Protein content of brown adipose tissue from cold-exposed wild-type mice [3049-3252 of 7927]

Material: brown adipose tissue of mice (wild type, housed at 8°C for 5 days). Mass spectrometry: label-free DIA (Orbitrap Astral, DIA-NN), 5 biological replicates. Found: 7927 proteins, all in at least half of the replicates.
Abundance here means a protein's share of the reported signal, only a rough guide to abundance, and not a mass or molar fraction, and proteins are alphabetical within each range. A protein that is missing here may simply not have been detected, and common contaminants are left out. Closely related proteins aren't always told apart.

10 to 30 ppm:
Abca1 [P41233]
Abcb6 [Q9DC29]
Acin1 [Q9JIX8]
Aldh16a1 [Q571I9]
Alg2 [Q9DBE8]
Ap3s1 [Q9DCR2]
Apoc1 [P34928]
Aprt [P08030]
Brox [Q8K2Q7]
C8b [Q8BH35]
Ccar1 [Q8CH18]
Clec3b [P43025]
Cog8 [Q9JJA2]
Col14a1 [Q80X19]
Colgalt1 [Q8K297]
Csnk2a2 [O54833]
Ctsf [Q9R013]
Cyp2d11 [P24457]
Dbn1 [Q9QXS6]
Ddrgk1 [Q80WW9]
Ddx19a [Q61655]
Dis3 [Q9CSH3]
Dock9 [Q8BIK4]
Ears2 [Q9CXJ1]
Ece1 [Q4PZA2]
Ecm1 [Q61508]
Eif2d [Q61211]
Emc4 [Q9CZX9]
Eppk1 [Q8R0W0]
Fkbp5 [Q64378]
Fn3k [Q9ER35]
Git2 [Q9JLQ2]
Gnpda2 [Q9CRC9]
Hoxa5 [P09021]
Ints5 [Q8CHT3]
Itga5 [P11688]
Itgb2 [P11835]
Itpr3 [P70227]
Krt19 [P19001]
Lhpp [Q9D7I5]
Lrch3 [Q8BVU0]
Map4k4 [P97820]
Mbl1 [P39039]
Mcrip2 [Q9CQB2]
Me2 [Q99KE1]
Nop56 [Q9D6Z1]
Nsun2 [Q1HFZ0]
Pak1ip1 [Q9DCE5]
Pdcd5 [P56812]
Pde12 [Q3TIU4]
Pdia5 [Q921X9]
Pdpr [Q7TSQ8]
Pik3cb [Q8BTI9]
Pip4k2a [O70172]
Plscr3 [Q9JIZ9]
Plxna4 [Q80UG2]
Pm20d1 [Q8C165]
Ppm1g [Q61074]
Ppme1 [Q8BVQ5]
Prkaa2 [Q8BRK8]
Prrc2c [Q3TLH4]
Ptk2 [P34152]
Rflnb [Q5SVD0]
Rp2 [Q9EPK2]
Sdf2 [Q9DCT5]
Shank3 [Q4ACU6]
Sik2 [Q8CFH6]
Slc12a4 [Q9JIS8]
Slc44a1 [Q6X893]
Slc7a6os [Q7TPE5]
Slco2b1 [Q8BXB6]
Smim8 [Q9CQQ0]
Stub1 [Q9WUD1]
Stx6 [Q9JKK1]
Tanc1 [Q0VGY8]
Tbc1d4 [Q8BYJ6]
Tigar [Q8BZA9]
Tkfc [Q8VC30]
Tmem38b [Q9DAV9]
Usp10 [P52479]
Usp33 [Q8R5K2]
Vat1l [Q80TB8]
Vmp1 [Q99KU0]
Wdfy3 [Q6VNB8]
Zc3h15 [Q3TIV5]
Zdhhc17 [Q80TN5]

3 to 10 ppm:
Abcc4 [E9Q236]
Anp32e [P97822]
Aplp2 [Q06335]
Arf1/Arf3 [P84078]
Arfgap2 [Q99K28]
Arhgap17 [Q3UIA2]
Arhgef2 [Q60875]
Asrgl1 [Q8C0M9]
Atp8a1 [P70704]
C2cd2l [Q80X80]
C6 [E9Q6D8]
Card19 [Q9D1I2]
Ccdc127 [Q3TC33]
Ccdc25 [Q78PG9]
Clec16a [Q80U30]
Cnot10 [Q8BH15]
Coro2a [Q8C0P5]
Coro2b [Q8BH44]
Creld2 [Q9CYA0]
Crlf3 [Q9Z2L7]
Cul4b [A2A432]
Cutc [Q9D8X1]
Dctn4 [Q8CBY8]
Ddah2 [Q99LD8]
Dera [Q91YP3]
Dhrs3 [O88876]
Dnajb4 [Q9D832]
Dnajc25 [A2ALW5]
Dock7 [Q8R1A4]
Dpm3 [Q9D1Q4]
Dpt [Q9QZZ6]
Drg1 [P32233]
Elac2 [Q80Y81]
Elmod2 [Q8BGF6]
Enoph1 [Q8BGB7]
Ep400 [Q8CHI8]
Ezr [P26040]
Fastkd2 [Q922E6]
Gbf1 [Q6DFZ1]
Gbp6 [A0A0G2JDV3]
Gga1 [Q8R0H9]
Glrx2 [Q923X4]
Gmppa [Q922H4]
Hcls1 [P49710]
Hdac2 [P70288]
Igbp1 [Q61249]
Iigp1 [Q9QZ85]
Ipo4 [Q8VI75]
Irf3 [P70671]
Itpk1 [Q8BYN3]
Keap1 [Q9Z2X8]
Lama5 [Q61001]
Lamtor2 [Q9JHS3]
Lgals3bp [Q07797]
Lsm12 [Q9D0R8]
Luc7l [Q9CYI4]
Man2b1 [O09159]
Mif4gd [Q3UBZ5]
Mogat1 [Q91ZV4]
Mto1 [Q923Z3]
Mybbp1a [Q7TPV4]
Necap2 [Q9D1J1]
Nhp2 [Q9CRB2]
Ormdl3 [Q9CPZ6]
Osbpl8 [B9EJ86]
Papss2 [O88428]
Pcna [P17918]
Pcolce [Q61398]
Pdlim7 [Q3TJD7]
Pex13 [Q9D0K1]
Pex5 [O09012]
Pfdn2 [O70591]
Pip4k2c [Q91XU3]
Prpf3 [Q922U1]
Prpf38b [Q80SY5]
Psip1 [Q99JF8]
Pter [Q60866]
Ptpn1 [P35821]
Pttg1ip [Q8R143]
Pum1 [Q80U78]
Reep3 [Q99KK1]
Rhob [P62746]
Rnf213 [E9Q555]
Rnmt [Q9D0L8]
Saa4 [P31532]
Sart3 [Q9JLI8]
Sat2 [Q6P8J2]
Sdf2l1 [Q9ESP1]
Sec16a [E9QAT4]
Sec24a [Q3U2P1]
Selenot [P62342]
Sf3a3 [Q9D554]
Sh3bgrl2 [Q8BG73]
Sh3pxd2a [O89032]
Skp1 [Q9WTX5]
Slc22a3 [Q9WTW5]
Slc35f6 [Q8VE96]
Smg1 [Q8BKX6]
Snrnp40 [Q6PE01]
Srgap2 [Q91Z67]
Srrm2 [Q8BTI8]
Stam [P70297]
Stx5 [Q8K1E0]
Supt5h [O55201]
Synm [Q70IV5]
Tbcd [Q8BYA0]
Tnni2 [P13412]
Top3b [Q9Z321]
Ube3a [O08759]
Usp4 [P35123]
Vps33a [Q9D2N9]
Vps41 [Q5KU39]
Wdr45b [Q9CR39]
Wnk1 [P83741]
Xrn1 [P97789]
Yes1 [Q04736]
Ythdc1 [E9Q5K9]
Znf207 [Q9JMD0]